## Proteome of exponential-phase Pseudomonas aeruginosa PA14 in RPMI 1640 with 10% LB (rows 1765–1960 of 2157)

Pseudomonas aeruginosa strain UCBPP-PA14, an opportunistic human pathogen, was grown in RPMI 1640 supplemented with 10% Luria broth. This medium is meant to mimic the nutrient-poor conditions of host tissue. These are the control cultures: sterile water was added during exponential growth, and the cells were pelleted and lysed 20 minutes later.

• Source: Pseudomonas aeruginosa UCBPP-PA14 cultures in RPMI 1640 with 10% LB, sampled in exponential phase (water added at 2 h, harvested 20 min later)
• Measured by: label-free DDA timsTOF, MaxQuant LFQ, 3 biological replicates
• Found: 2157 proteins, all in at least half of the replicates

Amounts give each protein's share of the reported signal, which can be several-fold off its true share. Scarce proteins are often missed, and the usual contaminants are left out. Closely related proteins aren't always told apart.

• Probable two-component response regulator (PA14_49440)	13 ppm
• Putative amino acid ABC transporter, ATP-binding protein (PA14_68060)	13 ppm
• Putative acetyltransferase (PA14_21710)	13 ppm
• Type III export apparatus protein (pscB)	13 ppm
• Thiopurine S-methyltransferase (tpm)	13 ppm
• Putative lysophospholipase (PA14_04030)	13 ppm
• Protein-methionine-sulfoxide reductase catalytic subunit MsrP (msrP)	13 ppm
• Putative acyl-CoA thioesterase (PA14_26960)	13 ppm
• Probable glutathione S-transferase (yfcG)	13 ppm
• Putative membrane-bound metallopeptidase (PA14_67790)	13 ppm
• Putative periplasmic inhibitor/zinc-resistance associated protein (PA14_22740)	13 ppm, found in 2 of 3
• Putative glutathione S-transferase (PA14_22530)	13 ppm
• Type 4 fimbrial biogenesis protein PilB (pilB)	13 ppm
• Zinc finger/thioredoxin putative domain-containing protein (PA14_64170)	13 ppm, found in 2 of 3
• DUF3944 domain-containing protein (PA14_03360)	13 ppm
• Putative ATPase nvolved in chromosome partitioning (PA14_66480)	13 ppm, found in 2 of 3
• Putative transcriptional regulator, LysR family (yneJ)	13 ppm, found in 2 of 3
• Methyltransferase type 11 domain-containing protein (PA14_72050)	13 ppm
• Aspartate 1-decarboxylase (panD)	13 ppm
• Xanthine dehydrogenase (xdhB)	13 ppm
• TesB, acyl-CoA thioesterase II (tesB)	12 ppm, found in 2 of 3
• Ethanolamine ammonia-lyase small subunit (eutC)	12 ppm
• Alkaline proteinase inhibitor AprI (aprI)	12 ppm, found in 2 of 3
• Carbon starvation protein (cstA)	12 ppm
• Aerotaxis receptor Aer (aer)	12 ppm
• Probable methylesterase (PA14_05400)	12 ppm
• Putative acetyltransferase, GNAT family (PA14_71690)	12 ppm
• Putative transcriptional regulator, TetR family (PA14_46290)	12 ppm
• DNA mismatch repair protein MutL (mutL)	12 ppm
• Putative C4-dicarboxylate-binding protein (dctP)	12 ppm
• Glutamate--cysteine ligase (gshA)	12 ppm
• Bifunctional adenosylcobalamin biosynthesis protein (cobP)	12 ppm
• Putative glycerolphosphodiesterase (PA14_63330)	12 ppm
• Putative transcriptional regulator (PA14_28730)	12 ppm
• Nucleotide-diphospho-sugar transferase (PA14_05580)	12 ppm
• UvrABC system protein B (uvrB)	12 ppm, found in 2 of 3
• Cell shape-determining protein MreC (mreC)	12 ppm
• Putative transcriptional regulator (PA14_48770)	12 ppm, found in 2 of 3
• Probable transcriptional regulator (PA14_49640)	12 ppm
• Putative group 1 glycosyl transferase (orfL)	12 ppm
• CENP-V/GFA domain-containing protein (PA14_43250)	12 ppm
• Putative hydrolase (PA14_06480)	12 ppm
• Type II secretion system core protein G (xcpT)	12 ppm, found in 2 of 3
• Chemotaxis protein methyltransferase (cheR)	12 ppm
• N-(5'-phosphoribosyl)anthranilate isomerase (trpF)	11 ppm
• Phenazine biosynthesis protein PhzD (phzD2)	11 ppm
• Transcriptional regulator LasR (lasR)	11 ppm
• Putative regulatory protein (PA14_34820)	11 ppm, found in 2 of 3
• Lipid/polyisoprenoid-binding YceI-like domain-containing protein (PA14_56510)	11 ppm
• SPOR domain-containing protein (PA14_08640)	11 ppm
• DNA repair protein RadA (radA)	11 ppm, found in 2 of 3
• Filamentous haemagglutinin FhaB/tRNA nuclease CdiA-like TPS domain-containing protein (PA14_61200)	11 ppm, found in 2 of 3
• Polyphosphate kinase-2-related domain-containing protein (PA14_19410)	11 ppm, found in 2 of 3
• Putative transcriptional regulator (PA14_23590)	11 ppm, found in 2 of 3
• Putative GAF domain-containing protein (PA14_27570)	11 ppm
• Putative lipoprotein (PA14_11370)	11 ppm
• Putative phenazine biosynthesis protein (PA14_46630)	11 ppm
• Putative peptidyl-arginine deiminase (PA14_48450)	11 ppm
• Multidrug ABC transporter ATPase (PA14_16340)	11 ppm
• DUF924 domain-containing protein (PA14_67470)	11 ppm
• Uncharacterized protein (PA14_04850)	11 ppm
• Putative adhesion protein (PA14_33560)	11 ppm, found in 2 of 3
• Putative binding protein component of ABC transporter (PA14_47920)	11 ppm
• UPF0246 protein PA14_18590 (PA14_18590)	11 ppm
• MOSC domain-containing protein (PA14_64470)	11 ppm
• Putative phosphatase (PA14_00770)	11 ppm
• Homoserine kinase (thrB)	11 ppm
• Cytochrome b (PA14_57560)	11 ppm, found in 2 of 3
• Putative nuclease (PA14_66700)	11 ppm
• Phosphate acyltransferase (plsX)	11 ppm
• Putative histidine-containing phosphotransfer (HPt) domain (PA14_20800)	11 ppm, found in 2 of 3
• Uncharacterized protein (PA14_28990)	11 ppm
• Putative oxidase (PA14_24940)	10 ppm
• Ferripyoverdine receptor (fpvA)	10 ppm
• DUF4440 domain-containing protein (PA14_47250)	10 ppm
• Putative phosphinothricin N-acetyltransferase (yncA)	10 ppm
• Xylulose 5-phosphate/Fructose 6-phosphate phosphoketolase N-terminal domain-containing protein (PA14_17580)	10 ppm
• Secreted protein (PA14_40110)	10 ppm
• Gamma-carboxymuconolactone decarboxylase (pcaC)	10 ppm
• Glutamate racemase (murI)	10 ppm
• Putative oxidoreductase (PA14_66000)	10 ppm
• Flavohemoglobin expression-modulating QEGLA motif protein (PA14_16580)	10 ppm
• Probable FAD-dependent oxidoreductase (PA14_68955)	10 ppm
• Uncharacterized protein (PA14_46460)	9.9 ppm
• Acyl-coenzyme A dehydrogenase (yafH)	9.9 ppm
• DUF4946 domain-containing protein (PA14_31440)	9.9 ppm
• Glutamate synthase small chain (gltD)	9.9 ppm
• Uncharacterized protein (PA14_22190)	9.9 ppm, found in 2 of 3
• Putative 4-hydroxyphenylacetate degradation bifunctional isomerase (hpaG1)	9.9 ppm
• Putative cobalamin biosynthesis protein cobW (cobW)	9.9 ppm
• Putative hydrolase (PA14_69720)	9.7 ppm
• Putative periplasmic aliphatic sulfonate-binding protein (ssuA)	9.7 ppm
• Glycine betaine transmethylase (gbt)	9.7 ppm
• Formyltetrahydrofolate deformylase (purU2)	9.7 ppm, found in 2 of 3
• Large ribosomal subunit protein bL35 (rpmI)	9.6 ppm
• DNA mimic protein DMP19 C-terminal domain-containing protein (PA14_07420)	9.6 ppm
• Putative acetyltransferase, GNAT family (PA14_19360)	9.5 ppm
• DUF1329 domain-containing protein (PA14_19830)	9.3 ppm
• Thiosulfate sulfurtransferase (PA14_30430)	9.2 ppm
• Protease HtpX (htpX)	9.2 ppm
• Lipid-A-disaccharide synthase (lpxB)	9.1 ppm
• Putative heat shock protein (yegD)	9.1 ppm
• Protein TonB (PA14_61890)	9 ppm
• Ribonuclease HII (rnhB)	9 ppm, found in 2 of 3
• GST N-terminal domain-containing protein (PA14_14290)	9 ppm
• Gluconokinase (gntK)	8.9 ppm
• YCII-related domain-containing protein (PA14_46830)	8.9 ppm
• Two-component response regulator AlgB (algB)	8.9 ppm
• Anhydro-N-acetylmuramic acid kinase (anmK)	8.9 ppm
• Putative two-component response regulator (cheY)	8.8 ppm
• Long-chain-fatty-acid--CoA ligase (fadD2)	8.8 ppm
• DUF3313 domain-containing protein (PA14_20600)	8.8 ppm
• Putative acyl-CoA dehydrogenase (PA14_66350)	8.8 ppm
• Uncharacterized protein (PA14_24620)	8.7 ppm, found in 2 of 3
• TolA protein (tolA)	8.7 ppm
• Putative exported protein (PA14_70740)	8.7 ppm
• Putative transcriptional regulator (PA14_22860)	8.7 ppm, found in 2 of 3
• Peptidylprolyl isomerase (ppiC1)	8.7 ppm, found in 2 of 3
• Putative transporter (PA14_09380)	8.6 ppm, found in 2 of 3
• Spermidine/putrescine import ATP-binding protein PotA (spuF)	8.5 ppm
• Uncharacterized protein (PA14_52330)	8.5 ppm
• Putative pyruvate dehydrogenase E1 component, beta subunit (pdhB)	8.5 ppm
• Putative divergent polysaccharide deacetylas (PA14_67820)	8.4 ppm
• L-ornithine N5-oxygenase (pvdA)	8.4 ppm, found in 2 of 3
• Uncharacterized protein (PA14_27490)	8.3 ppm
• Formamidopyrimidine-DNA glycosylase (mutM)	8.3 ppm
• Alginate biosynthesis protein AlgF (algF)	8.1 ppm
• Formate dehydrogenase iron-sulfur subunit (fdnH)	8 ppm
• Ribose operon repressor RbsR (rbsR)	8 ppm
• Putative flavin-dependent oxidoreductase (PA14_32520)	8 ppm
• Methyltransferase type 11 domain-containing protein (PA14_29470)	7.9 ppm, found in 2 of 3
• Putative DNA-binding response regulator ColR (colR)	7.9 ppm
• Putative molybdenum transport regulator (modR)	7.9 ppm, found in 2 of 3
• tRNA-dihydrouridine synthase B (yhdG)	7.9 ppm, found in 2 of 3
• Bifunctional glutamine synthetase adenylyltransferase/adenylyl-removing enzyme (glnE)	7.9 ppm, found in 2 of 3
• Type III export protein PscE (pscE)	7.9 ppm, found in 2 of 3
• Single-stranded-DNA-specific exonuclease RecJ (recJ)	7.8 ppm
• Dihydropyrimidinase (dhT)	7.8 ppm
• Putative xanthine dehydrogenase accessory factor X (PA14_61120)	7.8 ppm
• Putative outer membrane protein (PA14_36980)	7.8 ppm
• Putative transcriptional regulator (PA14_01470)	7.7 ppm, found in 2 of 3
• Branched-chain amino acid transport protein BraF (braF)	7.6 ppm, found in 2 of 3
• DUF1285 domain-containing protein (PA14_25830)	7.6 ppm
• 4-hydroxyphenylacetate 3-monooxygenase large chain (hpaA)	7.6 ppm, found in 2 of 3
• Putative pirin protein (yhhW)	7.4 ppm, found in 2 of 3
• Probable chorismate pyruvate-lyase (ubiC)	7.4 ppm
• Fumarylacetoacetase-like C-terminal domain-containing protein (PA14_32670)	7.4 ppm
• Pyruvate dehydrogenase E1 component subunit alpha (pdhA)	7.4 ppm
• Binding protein component of ABC phosphonate transporter (phnD)	7.4 ppm
• Putative glutathione S-transferase (PA14_27580)	7.4 ppm
• ATP-dependent lipid A-core flippase (msbA)	7.3 ppm, found in 2 of 3
• Putative rhodanese-like domain protein (yigN)	7.3 ppm
• PasA protein (PA14_25130)	7.3 ppm
• tRNA-dihydrouridine(20/20a) synthase (yjbN)	7.2 ppm
• Carboxypeptidase G2 (cpg2)	7.2 ppm
• Putative outer membrane biogenesis protein (PA14_67975)	7.2 ppm
• MutT/nudix family protein (PA14_15850)	7.1 ppm, found in 2 of 3
• Probable two-component regulator (PA14_11680)	7.1 ppm
• TIGR03761 family integrating conjugative element protein (PA14_59130)	7.1 ppm
• Putative ABC transporter, periplasmic substrate-binding protein (PA14_67400)	7 ppm, found in 2 of 3
• Probable D-serine dehydratase (dsdA)	7 ppm
• Putative enzyme (PA14_30440)	7 ppm
• DUF883 domain-containing protein (PA14_47130)	7 ppm
• Probable heat shock protein (Hsp90 family) (PA14_50590)	6.9 ppm
• Putative dehydrogenase (PA14_67970)	6.9 ppm
• Putative transcriptional regulator, LysR family (PA14_40440)	6.9 ppm
• Ankyrin repeat domain-containing protein (PA14_32350)	6.8 ppm
• Putative ABC transporter, ATP-binding protein (PA14_27150)	6.8 ppm
• Type 4 fimbrial biogenesis protein PilP (pilP)	6.8 ppm
• Putative two-component response regulator (copR)	6.8 ppm
• Putative transcriptional regulator, LysR family (PA14_01640)	6.6 ppm, found in 2 of 3
• Putative NADH:flavin oxidoreductase (PA14_65940)	6.6 ppm
• Protein nucleotidyltransferase YdiU (ydiU)	6.6 ppm
• Putative transcriptional regulator, TetR family (PA14_04820)	6.6 ppm, found in 2 of 3
• Stress response kinase A (srkA)	6.6 ppm
• Probable oxidoreductase (PA14_53850)	6.5 ppm
• t(6)A37 threonylcarbamoyladenosine biosynthesis protein TsaB (yeaZ)	6.5 ppm
• Cyanate hydratase (cynS)	6.5 ppm, found in 2 of 3
• tRNA-cytidine(32) 2-sulfurtransferase (ttcA)	6.4 ppm, found in 2 of 3
• Probable aldehyde dehydrogenase (pcd)	6.3 ppm
• B3/B4 tRNA-binding domain-containing protein (PA14_09810)	6.3 ppm
• Geranyltranstransferase (ispA)	6.3 ppm
• Putative transcriptional regulator (PA14_47610)	6.3 ppm
• Putative transciptional regulator (PA14_05660)	6.2 ppm
• DUF3015 domain-containing protein (PA14_60960)	6.2 ppm
• DUF5086 domain-containing protein (PA14_43230)	6.2 ppm
• Transcriptional regulator PchR (pchR)	6.2 ppm
• Secreted protein (PA14_03210)	6.1 ppm
• 3-oxoadipyl-CoA thiolase (pcaF)	6.1 ppm, found in 2 of 3
• Probable transcriptional regulator (PA14_49790)	6.1 ppm
• ATP-dependent DNA helicase RecG (recG)	6 ppm, found in 2 of 3
• Probable pyrodoxamine 5-phosphate oxidase (phzG1)	6 ppm
• Putative hydrolase (PA14_57680)	5.9 ppm
• Phage tail assembly chaperone (PA14_08220)	5.8 ppm, found in 2 of 3
• Probable cold-shock protein (PA14_51840)	5.8 ppm, found in 2 of 3
• C4-dicarboxylate transport protein 2 (dctA2)	5.8 ppm